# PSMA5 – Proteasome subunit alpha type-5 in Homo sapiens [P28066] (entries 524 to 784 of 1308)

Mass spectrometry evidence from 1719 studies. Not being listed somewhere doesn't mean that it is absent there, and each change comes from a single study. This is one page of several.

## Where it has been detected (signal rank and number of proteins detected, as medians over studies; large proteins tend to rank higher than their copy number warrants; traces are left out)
* dermal microvascular endothelial cells — #730 of 6700 (2 studies, 340 to 1100)
* OE19 cells — #510 of 3200 (1 study)
* HSC-6 cells — #510 of 3200 (1 study)
* right ventricle myocardium — #460 of 2600 (1 study)
* iPSC-derived astrocytes — #740 of 6800 (4 studies, 480 to 1200)
* HFE cells — #370 of 1700 (1 study)
* patient-derived tumoroids — #730 of 6600 (1 study)
* epiretinal membrane — #310 of 1200 (1 study)
* brain microvascular endothelial cells — #630 of 4900 (5 studies, 500 to 830)
* low-density neutrophils — #520 of 3200 (1 study)
* CD4+CCR6+ T cells — #640 of 5000 (1 study)
* differentiated neural progenitor cells — #700 of 5900 (1 study)
* MO3.13 cells — #390 of 1800 (4 studies, 220 to 520)
* prostate cancer organoids — #770 of 7100 (1 study)
* tubulointerstitium — #330 of 1300 (1 study)
* cortical organoids — #630 of 4800 (5 studies, 200 to 1100)
* CuFi-5 cells — #550 of 3700 (1 study)
* epithelial cells — #490 of 2900 (1 study)
* SK-N-SH cells (Homo sapiens with West Nile virus) — #520 of 3200 (1 study)
* blastocyst — #700 of 5800 (1 study)
* WM-266-4 cells — #450 of 2500 (1 study)
* 3D intestinal model (Homo sapiens with Entamoeba histolytica) — #320 of 1200 (1 study)
* Calu-3 cells — #790 of 7400 (2 studies, 380 to 1200)
* interventricular septum — #680 of 5400 (1 study)
* low-grade serous ovarian carcinoma cell lines — #680 of 5500 (1 study)
* brown adipocytes — #510 of 3100 (1 study)
* infrarenal aorta — #450 of 2300 (1 study)
* peripheral blood mononuclear cells — #710 of 5900 (5 studies, 220 to 2800)
* pancreatic neuroendocrine neoplasm — #780 of 7000 (1 study)
* pericytes — #750 of 6500 (1 study)
* KURAMOCHI cells — #660 of 5100 (1 study)
* tear fluid — #460 of 2400 (7 studies, 180 to 600)
* CD8+ CAR-T cells — #750 of 6400 (1 study)
* tumor-associated macrophages — #640 of 4700 (2 studies, 580 to 700)
* A549 cells (Homo sapiens with Simian adenovirus Y25 with Severe acute respiratory syndrome coronavirus 2) — #750 of 6400 (1 study)
* skeletal muscle fibers — #440 of 2200 (7 studies, 150 to 550)
* pancreatic stroma — #420 of 2000 (1 study)
* heart — #490 of 2800 (5 studies, 400 to 1300)
* CaOV3 cells — #670 of 5000 (1 study)
* differentiated neurons — #540 of 3200 (1 study)
* WI-38 cells — #470 of 2500 (1 study)
* LN-229 cells — #420 of 2000 (2 studies, 370 to 470)
* vagina (microbial community with Homo sapiens) — #220 of 520 (1 study)
* fibroblasts — #720 of 5700 (6 studies, 520 to 2100)
* lung — #540 of 3200 (10 studies, middle half 490 to 600)
* lymph node — #420 of 2000 (1 study)
* iPSC-derived cortical neurons — #700 of 5500 (2 studies, 440 to 960)
* epidermis — #360 of 1400 (6 studies, 100 to 690)
* MNT-1 cells — #720 of 5800 (2 studies, 660 to 790)
* colon submucosa/wall — #520 of 3000 (1 study)
* neural retina — #270 of 810 (1 study)
* myoblasts — #500 of 2700 (2 studies, 480 to 510)
* adipose tissue mast cells — #520 of 3000 (1 study)
* iPSC-derived astrocytes (Homo sapiens with JC polyomavirus) — #840 of 7600 (1 study)
* peripheral blood AML blasts — #720 of 5500 (1 study)
* primary hepatocytes — #680 of 4900 (3 studies, 410 to 800)
* RKO cells — #700 of 5200 (9 studies, middle half 380 to 920)
* iPSC-derived microglia — #670 of 4800 (4 studies, 350 to 910)
* colorectal tumor — #620 of 4000 (5 studies, 360 to 680)
* iPSC-derived skeletal muscle cells — #330 of 1200 (1 study)
* iPS cells — #560 of 3400 (5 studies, 240 to 650)
* H226 cells — #540 of 3100 (1 study)
* DKFZ-BT66 cells — #740 of 5700 (1 study)
* LGG275 astrocytoma cells — #710 of 5300 (1 study)
* iPSC-derived macrophages — #660 of 4500 (4 studies, 510 to 1200)
* hepatocytes — #580 of 3500 (7 studies, 450 to 1300)
* intestinal organoid monolayers (Homo sapiens with microbial community) — #780 of 6300 (1 study)
* lens — #290 of 880 (2 studies, 260 to 320)
* monocytes (Homo sapiens with Zika virus) — #520 of 2800 (1 study)
* kidney tubules — #690 of 5000 (1 study)
* esophagus — #670 of 4600 (4 studies, 260 to 1400)
* breast tumor — #600 of 3700 (8 studies, middle half 540 to 700)
* visceral adipose tissue — #470 of 2300 (3 studies, 330 to 620)
* left ventricle myocardium — #510 of 2700 (3 studies, 380 to 850)
* NCI-H1568 cells — #840 of 7200 (1 study)
* pancreatic cancer cells — #790 of 6300 (3 studies, 370 to 950)
* surgical drain fluid — #410 of 1700 (1 study)
* glomerulus — #400 of 1600 (6 studies, 290 to 980)
* iPSC-derived retinal pigment epithelium — #870 of 7600 (1 study)
* NIH:OVCAR-3 cells — #700 of 4900 (1 study)
* anterior lens capsule — #740 of 5500 (1 study)
* high-grade glioma — #590 of 3500 (2 studies, 550 to 630)
* pancreatic islets — #690 of 4700 (3 studies, 640 to 740)
* OKF6/TERT1 cells — #650 of 4100 (1 study)
* ABC-1 cells — #580 of 3300 (1 study)
* iris — #530 of 2800 (1 study)
* skin mast cells — #550 of 2900 (1 study)
* striatum — #290 of 840 (1 study)
* podocytes — #500 of 2400 (1 study)
* dermal interstitial fluid — #360 of 1300 (1 study)
* iPSC-derived endothelial cells — #840 of 6700 (1 study)
* HCC38 cells — #320 of 960 (1 study)
* ascending colon — #490 of 2300 (1 study)
* neuroepithelial stem cells — #580 of 3200 (1 study)
* UPMD2 cells — #580 of 3200 (1 study)
* HFFF-TERT fibroblasts (Homo sapiens with human cytomegalovirus) — #780 of 5800 (1 study)
* colon mucosa — #630 of 3700 (4 studies, 490 to 750)
* gingival crevicular fluid (Homo sapiens with microbial community) — #510 of 2500 (1 study)
* bronchoalveolar lavage fluid — #440 of 1800 (5 studies, 310 to 790)
* SK-N-SH cells — #600 of 3300 (1 study)
* AMO-1 cells — #650 of 3900 (2 studies, 220 to 1100)
* TIG-3 cells — #850 of 6700 (1 study)
* placenta barrier model — #870 of 7000 (1 study)
* epithelium overlying fibroblastic foci — #520 of 2500 (1 study)
* exocrine pancreas parenchyma — #520 of 2500 (1 study)
* metastatic tumor — #480 of 2100 (1 study)
* induced hepatocytes — #800 of 5900 (1 study)
* adipose-derived stem cells — #580 of 3100 (1 study)
* CD4+ T cells — #760 of 5200 (4 studies, 240 to 1400)
* MCF7 and T47D cells — #910 of 7400 (1 study)
* gingival crevicular fluid — #320 of 880 (1 study)
* blood — #330 of 950 (3 studies, 180 to 330)
* prostate — #540 of 2500 (3 studies, 380 to 950)
* cancer cell lines — #890 of 6900 (2 studies, 550 to 1200)
* iPSC-derived neural stem cells (Homo sapiens with Zika virus) — #410 of 1500 (1 study)
* iPSC-derived neural stem cells — #420 of 1500 (1 study)
* melanoma tumor — #560 of 2700 (1 study)
* B cells — #580 of 2900 (3 studies, 160 to 1800)
* Hs68 cells — #370 of 1200 (1 study)
* left ventricle — #760 of 5000 (5 studies, 550 to 1300)
* RPMI-8226 cells — #750 of 4900 (3 studies, 350 to 870)
* soleus muscle — #740 of 4700 (2 studies, 530 to 950)
* pancreatic tumor epithelium — #610 of 3200 (1 study)
* Burkitt lymphoma tumor — #760 of 4900 (1 study)
* 293T cells — #800 of 5400 (2 studies, 390 to 1200)
* breast — #560 of 2600 (5 studies, 500 to 1500)
* thrombus — #460 of 1800 (2 studies, 300 to 620)
* Hs 578T cells — #820 of 5600 (2 studies, 780 to 870)
* HSMM-C3 cells — #710 of 4100 (1 study)
* fibroblastic foci — #490 of 2000 (2 studies, 420 to 570)
* adipocytes — #680 of 3700 (2 studies, 440 to 920)
* hepatic stellate cells — #890 of 6400 (1 study)
* lymphoblastoid cells — #670 of 3600 (2 studies, 300 to 1000)
* LN-18 cells — #530 of 2300 (1 study)
* HMC3 cells — #1000 of 8100 (2 studies, 190 to 1800)
* olfactory bulb — #610 of 3000 (2 studies, 540 to 690)
* cancer-associated fibroblasts — #920 of 6700 (2 studies, 910 to 920)
* NCI-H929 cells — #1000 of 8500 (1 study)
* RT-112 cells — #570 of 2600 (2 studies, 270 to 870)
* foreskin fibroblasts — #610 of 3000 (3 studies, 290 to 2100)
* Flp-In T-REx 293 cells — #1000 of 8300 (1 study)
* Huh7 cells (Homo sapiens with Severe acute respiratory syndrome coronavirus 2) — #860 of 5900 (2 studies, 310 to 1400)
* HCA2 fibroblasts — #500 of 2000 (1 study)
* nasal secretions — #420 of 1400 (1 study)
* BT-549 cells — #870 of 5900 (4 studies, 460 to 1500)
* blood neutrophils — #670 of 3500 (10 studies, middle half 410 to 960)
* kidney tubular epithelial cells — #1100 of 9200 (1 study)
* type 2 skeletal muscle fibers — #500 of 1900 (1 study)
* vertebra bone marrow — #840 of 5400 (1 study)
* cardiac fibroblasts — #640 of 3200 (2 studies, 450 to 840)
* OCI-Ly1 cells — #1000 of 7900 (1 study)
* skin — #480 of 1800 (15 studies, middle half 410 to 570)
* skeletal muscle myotubes — #670 of 3400 (2 studies, 430 to 910)
* spinal cord — #330 of 820 (1 study)
* A549-hACE2 cells — #940 of 6700 (1 study)
* BT40 cells — #780 of 4600 (1 study)
* SNU-C5 cells (Homo sapiens with Escherichia coli) — #1100 of 9100 (1 study)
* kidney — #630 of 3000 (9 studies, middle half 460 to 660)
* subplate — #330 of 830 (1 study)
* dental pulp — #340 of 870 (1 study)
* leukocytes — #340 of 880 (1 study)
* glioblastoma — #680 of 3400 (8 studies, middle half 560 to 970)
* carotid atherosclerotic plaque — #640 of 3000 (2 studies, 550 to 740)
* pancreas — #700 of 3600 (6 studies, 630 to 1700)
* vertebral bone marrow — #320 of 760 (1 study)
* WPMY-1 cells — #650 of 3100 (1 study)
* 92-1 cells — #640 of 2900 (1 study)
* iPSC-derived neural stem cells (Homo sapiens with Dengue virus) — #460 of 1500 (1 study)
* anus — #600 of 2600 (1 study)
* dorsal subventricular zone — #330 of 770 (1 study)
* uterine fluid — #580 of 2400 (1 study)
* muscle-tendon tissue — #650 of 3000 (1 study)
* K029A cells — #960 of 6600 (1 study)
* cortical neurons — #550 of 2200 (1 study)
* medial ganglionic eminence — #330 of 760 (1 study)
* cerebellar white matter — #360 of 890 (1 study)
* A549-hACE2 cells (Homo sapiens with Severe acute respiratory syndrome coronavirus 2) — #980 of 6700 (1 study)
* UPMM2 cells — #650 of 3000 (1 study)
* aortic valve — #740 of 3800 (1 study)
* cervical squamous cell carcinoma cells — #960 of 6300 (1 study)
* aortic smooth muscle cells — #870 of 5300 (1 study)
* meninges — #630 of 2800 (2 studies, 600 to 660)
* SNU-C5 cells — #1100 of 8000 (1 study)
* trophectoderm-like cells — #1100 of 8600 (1 study)
* OSU-CLL cells — #350 of 840 (1 study)
* Mast97 cells — #1100 of 8700 (1 study)
* TEX cells — #990 of 6800 (1 study)
* glioblastoma stem cells — #660 of 2900 (2 studies, 440 to 880)
* intestine — #590 of 2400 (2 studies, 410 to 770)
* abdominal aorta — #300 of 600 (1 study)
* blood platelets — #540 of 1900 (3 studies, 530 to 1200)
* arterial media — #320 of 670 (1 study)
* lateral ganglionic eminence — #340 of 770 (1 study)
* olfactory mucosa — #710 of 3300 (1 study)
* brainstem — #780 of 4000 (1 study)
* cerebral cortex — #830 of 4600 (6 studies, 380 to 1800)
* gingiva — #470 of 1400 (1 study)
* myotubes — #620 of 2500 (3 studies, 420 to 660)
* SF188 cells — #660 of 2800 (1 study)
* type 1 skeletal muscle fibers — #540 of 1900 (1 study)
* internal thoracic artery endothelial cells — #690 of 3000 (1 study)
* HCCLM3 cells — #960 of 5800 (1 study)
* MEL202 R625G-DEG cells — #1100 of 7900 (1 study)
* skeletal muscle — #580 of 2100 (17 studies, middle half 480 to 720)
* white blood cells — #580 of 2100 (2 studies, 220 to 940)
* oral squamous cell carcinoma — #860 of 4600 (1 study)
* small intestine epithelium — #380 of 890 (1 study)
* myospheres — #630 of 2500 (1 study)
* right atrium — #930 of 5200 (2 studies, 630 to 1200)
* oocytes — #560 of 1900 (1 study)
* hippocampus — #820 of 4100 (3 studies, 690 to 1500)
* skull bone marrow — #840 of 4300 (1 study)
* U1 cells (Homo sapiens with Human immunodeficiency virus 1) — #1000 of 6400 (1 study)
* SUIT-2.028 cells — #540 of 1700 (1 study)
* astrocytes (Homo sapiens with Severe acute respiratory syndrome coronavirus 2) — #970 of 5600 (1 study)
* Huh7 cells (Homo sapiens with Zika virus) — #550 of 1800 (1 study)
* stem cell-derived cardiomyocyte aggregates — #820 of 4000 (1 study)
* kidney tubulointerstitium — #1100 of 6800 (1 study)
* sonicate fluid — #560 of 1900 (2 studies, 260 to 860)
* dentate gyrus — #920 of 4900 (1 study)
* CHLA-266 cells — #690 of 2700 (1 study)
* SCC13 cells — #860 of 4400 (1 study)
* ReN-derived astrocytes — #630 of 2300 (1 study)
* NCI-H660 cells — #1300 of 9500 (1 study)
* right atrial appendage — #820 of 3900 (1 study)
* mitral valve — #720 of 3000 (1 study)
* mesangial cells — #1100 of 6800 (1 study)
* iPSC-derived neuronal cells — #1200 of 7600 (1 study)
* adrenal gland — #1000 of 6300 (3 studies, 530 to 1900)
* SU-DIPGXIII cells — #680 of 2600 (1 study)
* UPMM3 cells — #750 of 3200 (1 study)
* MAST109 cells — #1200 of 8700 (1 study)
* KMS-34 cells — #910 of 4700 (1 study)
* pancreatic tumor stroma — #580 of 1900 (1 study)
* amnion — #620 of 2100 (1 study)
* Huh7 cells (Homo sapiens with Poliovirus) — #570 of 1800 (1 study)
* Purkinje cells — #790 of 3400 (1 study)
* sputum — #510 of 1400 (4 studies, 360 to 670)
* retinal pigment epithelium — #1200 of 7100 (1 study)
* amygdala — #570 of 1700 (1 study)
* 1BR3-hTERT cells — #1200 of 7400 (1 study)
* wound fluid — #380 of 750 (1 study)
* femoral artery — #830 of 3600 (1 study)
* KCNR cells — #1300 of 8700 (1 study)
* iPSC-derived neural cells — #1300 of 8300 (1 study)
* dermis — #660 of 2300 (3 studies, 310 to 920)
* testis — #870 of 3900 (2 studies, 590 to 1200)
* HEK293T cells (Homo sapiens with Human immunodeficiency virus 2) — #400 of 820 (1 study)
* BxPC-3 cells — #820 of 3300 (3 studies, 220 to 820)
* N/TERT-1 keratinocytes — #1200 of 6900 (1 study)
* endometrial organoids — #460 of 1100 (1 study)
* brain — #950 of 4500 (4 studies, 420 to 1700)
* lung airway cells — #550 of 1500 (1 study)
* premotor cortex — #870 of 3700 (1 study)
* RD cells (Homo sapiens with Enterovirus A71) — #730 of 2600 (1 study)
* SiHa cells — #540 of 1400 (1 study)
* 293T cells (Homo sapiens with Severe acute respiratory syndrome coronavirus 2) — #1200 of 7600 (1 study)
* Hep3B2.1-7 cells — #1200 of 6600 (1 study)
* heart left ventricle — #800 of 3100 (5 studies, 610 to 1200)
* bone marrow stromal cells — #760 of 2800 (2 studies, 650 to 870)
* cerebellar cortex — #490 of 1100 (2 studies, 310 to 660)